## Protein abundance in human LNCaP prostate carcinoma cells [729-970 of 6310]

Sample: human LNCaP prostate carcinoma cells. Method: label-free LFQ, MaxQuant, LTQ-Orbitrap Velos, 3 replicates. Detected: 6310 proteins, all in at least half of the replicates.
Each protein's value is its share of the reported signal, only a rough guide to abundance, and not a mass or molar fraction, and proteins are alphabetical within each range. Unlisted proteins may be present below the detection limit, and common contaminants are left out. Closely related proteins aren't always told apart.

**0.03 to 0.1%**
ABCC4 (ATP-binding cassette sub-family C member 4) [O15439]; ACAA1 (3-ketoacyl-CoA thiolase, peroxisomal) [P09110]; ACSL3 (Fatty acid CoA ligase Acsl3) [O95573]; ADAR (Double-stranded RNA-specific adenosine deaminase) [P55265]; ADSL (Adenylosuccinate lyase) [P30566]; AK3 (GTP:AMP phosphotransferase AK3, mitochondrial) [Q9UIJ7]; AKR7A2 (Aflatoxin B1 aldehyde reductase member 2) [O43488]; ALCAM (CD166 antigen) [Q13740]; ARF4 (ADP-ribosylation factor 4) [P18085]; ARG2 (Arginase-2, mitochondrial) [P78540]; ATP1B1 (Sodium/potassium-transporting ATPase subunit beta-1) [P05026]; ATRIP (ATR-interacting protein) [Q8WXE1]; BBS9 (Protein PTHB1) [Q3SYG4]; BCL2L13 (Bcl-2-like protein 13) [Q9BXK5]; BLVRA (Biliverdin reductase A) [P53004]; C1QBP (Complement component 1 Q subcomponent-binding protein, mitochondrial) [Q07021]; CAPN1 (Calpain-1 catalytic subunit) [P07384]; CASK (Peripheral plasma membrane protein CASK) [O14936]; CCAR1 (Cell division cycle and apoptosis regulator protein 1) [Q8IX12]; CLGN (Calmegin) [O14967]; CNP (2',3'-cyclic-nucleotide 3'-phosphodiesterase) [P09543]; CPNE3 (Copine-3) [O75131]; CTNND1 (Catenin delta-1) [O60716]; CTSB (Cathepsin B) [P07858]; DAP3 (Small ribosomal subunit protein mS29) [P51398]; DDX54 (ATP-dependent RNA helicase DDX54) [Q8TDD1].
DDX6 (Probable ATP-dependent RNA helicase DDX6) [P26196]; DLST (Dihydrolipoyllysine-residue succinyltransferase component of 2-oxoglutarate dehydrogenase complex, mitochondrial) [P36957]; DNAJA3 (DnaJ homolog subfamily A member 3, mitochondrial) [Q96EY1]; ECHDC3 (Enoyl-CoA hydratase domain-containing protein 3, mitochondrial) [Q96DC8]; EEF1D (Elongation factor 1-delta) [P29692]; EIF2A (Eukaryotic translation initiation factor 2A) [Q9BY44]; EIF3F (Eukaryotic translation initiation factor 3 subunit F) [O00303]; ENO2 (Gamma-enolase) [P09104]; FEN1 (Flap endonuclease 1) [P39748]; FKBP11 (Peptidyl-prolyl cis-trans isomerase FKBP11) [Q9NYL4]; GLOD4 (Glyoxalase domain-containing protein 4) [Q9HC38]; GPT2 (Alanine aminotransferase 2) [Q8TD30]; GSPT1 (Eukaryotic peptide chain release factor GTP-binding subunit ERF3A) [P15170]; HNRNPUL1 (Heterogeneous nuclear ribonucleoprotein U-like protein 1) [Q9BUJ2]; HSPB1 (Heat shock protein beta-1) [P04792]; KLK3 (Prostate-specific antigen) [P07288]; MACROH2A2 (Core histone macro-H2A.2) [Q9P0M6]; MAGEA10 (Melanoma-associated antigen 10) [P43363]; MAP4 (Microtubule-associated protein 4) [P27816]; MCM2 (DNA replication licensing factor MCM2) [P49736]; MGST1 (Microsomal glutathione S-transferase 1) [P10620]; MRPS30 (Large ribosomal subunit protein mL65) [Q9NP92]; MRPS35 (Small ribosomal subunit protein mS35) [P82673]; MTREX (Exosome RNA helicase MTR4) [P42285]; MYH14 (Myosin-14) [Q7Z406]; NAA15 (N-alpha-acetyltransferase 15, NatA auxiliary subunit) [Q9BXJ9].
NCLN (BOS complex subunit NCLN) [Q969V3]; NDRG1 (Protein NDRG1) [Q92597]; NDUFS4 (NADH dehydrogenase [ubiquinone] iron-sulfur protein 4, mitochondrial) [O43181]; NDUFS8 (NADH dehydrogenase [ubiquinone] iron-sulfur protein 8, mitochondrial) [O00217]; NFIX (Nuclear factor 1 X-type) [Q14938]; NIFK (MKI67 FHA domain-interacting nucleolar phosphoprotein) [Q9BYG3]; NUP62 (Nuclear pore glycoprotein p62) [P37198]; NUTF2 (Nuclear transport factor 2) [P61970]; OSBPL8 (Oxysterol-binding protein-related protein 8) [Q9BZF1]; PAFAH1B2 (Platelet-activating factor acetylhydrolase IB subunit alpha2) [P68402]; PCCA (Propionyl-CoA carboxylase alpha chain, mitochondrial) [P05165]; PCCB (Propionyl-CoA carboxylase beta chain, mitochondrial) [P05166]; PDCD6IP (Programmed cell death 6-interacting protein) [Q8WUM4]; PFKL (ATP-dependent 6-phosphofructokinase, liver type) [P17858]; PFKP (ATP-dependent 6-phosphofructokinase, platelet type) [Q01813]; PGAM5 (Serine/threonine-protein phosphatase PGAM5, mitochondrial) [Q96HS1]; PMPCB (Mitochondrial-processing peptidase subunit beta) [O75439]; PRPF6 (Pre-mRNA-processing factor 6) [O94906]; PRUNE2 (Protein prune homolog 2) [Q8WUY3]; PSMD8 (26S proteasome non-ATPase regulatory subunit 8) [P48556]; PSME3 (Proteasome activator complex subunit 3) [P61289]; PSPC1 (Paraspeckle component 1) [Q8WXF1]; QARS1 (Glutamine--tRNA ligase) [P47897]; RAB5C (Ras-related protein Rab-5C) [P51148]; RBBP4 (Histone-binding protein RBBP4) [Q09028]; RBBP7 (Histone-binding protein RBBP7) [Q16576].
RBM25 (RNA-binding protein 25) [P49756]; RECQL (ATP-dependent DNA helicase Q1) [P46063]; RPL17 (Large ribosomal subunit protein uL22) [P18621]; RPL18A (Large ribosomal subunit protein eL20) [Q02543]; RPL22L1 (Ribosomal protein eL22-like) [Q6P5R6]; RPL26 (Large ribosomal subunit protein uL24) [P61254]; RPL32 (Large ribosomal subunit protein eL32) [P62910]; RPL36 (Large ribosomal subunit protein eL36) [Q9Y3U8]; RPL38 (Large ribosomal subunit protein eL38) [P63173]; RPL7 (Large ribosomal subunit protein uL30) [P18124]; RPS17 (Small ribosomal subunit protein eS17) [P08708]; RPS25 (Small ribosomal subunit protein eS25) [P62851]; RRBP1 (Ribosome-binding protein 1) [Q9P2E9]; SACM1L (Phosphatidylinositol-3-phosphatase SAC1) [Q9NTJ5]; SEC22B (Vesicle-trafficking protein SEC22b) [O75396]; SEC23B (Protein transport protein Sec23B) [Q15437]; SEC61B (Protein transport protein Sec61 subunit beta) [P60468]; SET (Protein SET) [Q01105]; SNRPD3 (Small nuclear ribonucleoprotein Sm D3) [P62318]; SRPRB (Signal recognition particle receptor subunit beta) [Q9Y5M8]; ST3GAL1 (CMP-N-acetylneuraminate-beta-galactosamide-alpha-2,3-sialyltransferase 1) [Q11201]; SURF4 (Surfeit locus protein 4) [O15260]; TCERG1 (Transcription elongation regulator 1) [O14776]; THOC2 (THO complex subunit 2) [Q8NI27]; TJP1 (Tight junction protein 1) [Q07157]; TKFC (Triokinase/FMN cyclase) [Q3LXA3].
TMEM87A (Transmembrane protein 87A) [Q8NBN3]; TNPO1 (Transportin-1) [Q92973]; TOMM22 (Mitochondrial import receptor subunit TOM22 homolog) [Q9NS69]; TOP1 (DNA topoisomerase 1) [P11387]; UBA6 (Ubiquitin-like modifier-activating enzyme 6) [A0AVT1]; USP5 (Ubiquitin carboxyl-terminal hydrolase 5) [P45974]; ZNF207 (BUB3-interacting and GLEBS motif-containing protein ZNF207) [O43670].

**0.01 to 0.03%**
ABCE1 (ATP-binding cassette sub-family E member 1) [P61221]; ABCF2 (ATP-binding cassette sub-family F member 2) [Q9UG63]; ACTR2 (Actin-related protein 2) [P61160]; ACY1 (Aminoacylase-1) [Q03154]; AGPS (Alkyldihydroxyacetonephosphate synthase, peroxisomal) [O00116]; AHSA1 (Activator of 90 kDa heat shock protein ATPase homolog 1) [O95433]; AIMP1 (Aminoacyl tRNA synthase complex-interacting multifunctional protein 1) [Q12904]; ARFGEF3 (Brefeldin A-inhibited guanine nucleotide-exchange protein 3) [Q5TH69]; ARL1 (ADP-ribosylation factor-like protein 1) [P40616]; ARL6IP5 (PRA1 family protein 3) [O75915]; ARPC2 (Actin-related protein 2/3 complex subunit 2) [O15144]; ATP2B1 (Plasma membrane calcium-transporting ATPase 1) [P20020]; ATP5MG (ATP synthase F(0) complex subunit g, mitochondrial) [O75964]; ATP6V1A (V-type proton ATPase catalytic subunit A) [P38606]; ATPAF2 (ATP synthase mitochondrial F1 complex assembly factor 2) [Q8N5M1]; BCCIP (BRCA2 and CDKN1A-interacting protein) [Q9P287]; C11orf54 (Ester hydrolase C11orf54) [Q9H0W9].
CBR4 (3-oxoacyl-[acyl-carrier-protein] reductase) [Q8N4T8]; CISD2 (CDGSH iron-sulfur domain-containing protein 2) [Q8N5K1]; CKAP5 (Cytoskeleton-associated protein 5) [Q14008]; CNOT1 (CCR4-NOT transcription complex subunit 1) [A5YKK6]; CNPY2 (Protein canopy homolog 2) [Q9Y2B0]; COG2 (Conserved oligomeric Golgi complex subunit 2) [Q14746]; COPS3 (COP9 signalosome complex subunit 3) [Q9UNS2]; CPSF6 (Cleavage and polyadenylation specificity factor subunit 6) [Q16630]; CPT1A (Carnitine O-palmitoyltransferase 1, liver isoform) [P50416]; CSNK2A2 (Casein kinase II subunit alpha') [P19784]; CTBP1 (C-terminal-binding protein 1) [Q13363]; CTSD (Cathepsin D) [P07339]; CUL4B (Cullin-4B) [Q13620]; CYB5B (Cytochrome b5 type B) [O43169]; CYB5R1 (NADH-cytochrome b5 reductase 1) [Q9UHQ9]; DCPS (m7GpppX diphosphatase) [Q96C86]; DCTN1 (Dynactin subunit 1) [Q14203].
DEK (Protein DEK) [P35659]; DHODH (Dihydroorotate dehydrogenase (quinone), mitochondrial) [Q02127]; DIAPH1 (Protein diaphanous homolog 1) [O60610]; DNAJA1 (DnaJ homolog subfamily A member 1) [P31689]; DNM1L (Dynamin-1-like protein) [O00429]; DSP (Desmoplakin) [P15924]; EDC4 (Enhancer of mRNA-decapping protein 4) [Q6P2E9]; EIF1 (Eukaryotic translation initiation factor 1) [P41567]; EIF2S2 (Eukaryotic translation initiation factor 2 subunit 2) [P20042]; EIF5 (Eukaryotic translation initiation factor 5) [P55010]; EIF5B (Eukaryotic translation initiation factor 5B) [O60841]; EMC1 (ER membrane protein complex subunit 1) [Q8N766]; EPM2AIP1 (EPM2A-interacting protein 1) [Q7L775]; ESRP1 (Epithelial splicing regulatory protein 1) [Q6NXG1]; FAHD1 (Oxaloacetate tautomerase FAHD1, mitochondrial) [Q6P587]; GAA (Lysosomal alpha-glucosidase) [P10253]; GLRX3 (Glutaredoxin-3) [O76003].
GNAS (Guanine nucleotide-binding protein G(s) subunit alpha isoforms XLas) [Q5JWF2]; GNPNAT1 (Glucosamine 6-phosphate N-acetyltransferase) [Q96EK6]; GPD2 (Glycerol-3-phosphate dehydrogenase, mitochondrial) [P43304]; GPS1 (COP9 signalosome complex subunit 1) [Q13098]; GSTK1 (Glutathione S-transferase kappa 1) [Q9Y2Q3]; HAGH (Hydroxyacylglutathione hydrolase, mitochondrial) [Q16775]; HNRNPH2 (Heterogeneous nuclear ribonucleoprotein H2) [P55795]; IDH3G (Isocitrate dehydrogenase [NAD] subunit gamma, mitochondrial) [P51553]; KHDRBS1 (KH domain-containing, RNA-binding, signal transduction-associated protein 1) [Q07666]; LARS2 (Leucine--tRNA ligase, mitochondrial) [Q15031]; LCP1 (Plastin-2) [P13796]; LIMCH1 (LIM and calponin homology domains-containing protein 1) [Q9UPQ0]; LSM4 (U6 snRNA-associated Sm-like protein LSm4) [Q9Y4Z0]; LTA4H (Leukotriene A-4 hydrolase) [P09960]; MRPL38 (Large ribosomal subunit protein mL38) [Q96DV4]; MRPL39 (Large ribosomal subunit protein mL39) [Q9NYK5]; MRPL41 (Large ribosomal subunit protein mL41) [Q8IXM3].
MRPL44 (Large ribosomal subunit protein mL44) [Q9H9J2]; MRPS16 (Small ribosomal subunit protein bS16m) [Q9Y3D3]; MRPS27 (Small ribosomal subunit protein mS27) [Q92552]; MYEF2 (Myelin expression factor 2) [Q9P2K5]; MYL12B/MYL12A (Myosin regulatory light chain 12B) [O14950]; MYO1D (Unconventional myosin-Id) [O94832]; NACA (Nascent polypeptide-associated complex subunit alpha) [Q13765]; NAP1L1 (Nucleosome assembly protein 1-like 1) [P55209]; NCBP1 (Nuclear cap-binding protein subunit 1) [Q09161]; NIP7 (60S ribosome subunit biogenesis protein NIP7 homolog) [Q9Y221]; NUP107 (Nuclear pore complex protein Nup107) [P57740]; NUP214 (Nuclear pore complex protein Nup214) [P35658]; NUP98 (Nuclear pore complex protein Nup98-Nup96) [P52948]; PAPSS1 (Bifunctional 3'-phosphoadenosine 5'-phosphosulfate synthase 1) [O43252]; PCBP1 (Poly(rC)-binding protein 1) [Q15365]; PCMT1 (Protein-L-isoaspartate(D-aspartate) O-methyltransferase) [P22061]; PCYOX1 (Prenylcysteine oxidase 1) [Q9UHG3].
PES1 (Pescadillo homolog) [O00541]; PGLS (6-phosphogluconolactonase) [O95336]; PITPNA (Phosphatidylinositol transfer protein alpha isoform) [Q00169]; PKP3 (Plakophilin-3) [Q9Y446]; PPP3CA (Protein phosphatase 3 catalytic subunit alpha) [Q08209]; PSMC3 (26S proteasome regulatory subunit 6A) [P17980]; PSMD12 (26S proteasome non-ATPase regulatory subunit 12) [O00232]; PSMD14 (26S proteasome non-ATPase regulatory subunit 14) [O00487]; PTPA (Serine/threonine-protein phosphatase 2A activator) [Q15257]; PYCR2 (Pyrroline-5-carboxylate reductase 2) [Q96C36]; RAB1A (Ras-related protein Rab-1A) [P62820]; RANGAP1 (Ran GTPase-activating protein 1) [P46060]; RBM14 (RNA-binding protein 14) [Q96PK6]; RCC2 (Protein RCC2) [Q9P258]; RPL13 (Large ribosomal subunit protein eL13) [P26373]; RPL14 (Large ribosomal subunit protein eL14) [P50914]; RPL7L1 (Ribosomal protein uL30-like) [Q6DKI1].
RPS13 (Small ribosomal subunit protein uS15) [P62277]; RPS14 (Small ribosomal subunit protein uS11) [P62263]; RPS20 (Small ribosomal subunit protein uS10) [P60866]; SAFB (Scaffold attachment factor B1) [Q15424]; SDHB (Succinate dehydrogenase [ubiquinone] iron-sulfur subunit, mitochondrial) [P21912]; SEC16A (Protein transport protein Sec16A) [O15027]; SEC23A (Protein transport protein Sec23A) [Q15436]; SLC16A1 (Monocarboxylate transporter 1) [P53985]; SPCS1 (Signal peptidase complex subunit 1) [Q9Y6A9]; SSBP1 (Single-stranded DNA-binding protein, mitochondrial) [Q04837]; STAG2 (Cohesin subunit SA-2) [Q8N3U4]; THOC6 (THO complex subunit 6) [Q86W42]; TIMM13 (Mitochondrial import inner membrane translocase subunit Tim13) [Q9Y5L4]; TLN1 (Talin-1) [Q9Y490]; TMA16 (Translation machinery-associated protein 16) [Q96EY4]; TMED7/TICAM2 (Transmembrane emp24 domain-containing protein 7) [Q9Y3B3]; TSFM (Elongation factor Ts, mitochondrial) [P43897].
TSN (Translin) [Q15631]; U2AF1 (Splicing factor U2AF 35 kDa subunit) [Q01081]; UBE2V1 (Ubiquitin-conjugating enzyme E2 variant 1) [Q13404]; VAPB (Vesicle-associated membrane protein-associated protein B/C) [O95292]; VCL (Vinculin) [P18206]; VDAC3 (Non-selective voltage-gated ion channel VDAC3) [Q9Y277]; VPS26A (Vacuolar protein sorting-associated protein 26A) [O75436]; WDR12 (Ribosome biogenesis protein WDR12) [Q9GZL7]; XRN2 (5'-3' exoribonuclease 2) [Q9H0D6]; YARS2 (Tyrosine--tRNA ligase, mitochondrial) [Q9Y2Z4]; ZC3HAV1 (Zinc finger CCCH-type antiviral protein 1) [Q7Z2W4]; ZMPSTE24 (CAAX prenyl protease 1 homolog) [O75844].